## BT_1492 – Tyrosine phenol-lyase in Bacteroides thetaiotaomicron

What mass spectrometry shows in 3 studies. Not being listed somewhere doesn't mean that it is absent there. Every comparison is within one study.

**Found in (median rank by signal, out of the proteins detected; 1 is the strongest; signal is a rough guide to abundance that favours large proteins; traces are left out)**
  cultured cells | #570 of 2000 (3 studies, 200 to 700)
  cultured cells (Bacteroides thetaiotaomicron with Agathobacter rectalis) | #580 of 2000 (1 study)

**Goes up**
  rokA deletion in ppGpp0 background vs ppGpp0 alone, in whole cells of Bacteroides thetaiotaomicron VPI-5482: 1.6-fold (n=6)

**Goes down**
  BT1221 (G6PDH) deletion vs wild type, in whole cells of Bacteroides thetaiotaomicron VPI-5482: 1.7-fold (n=6)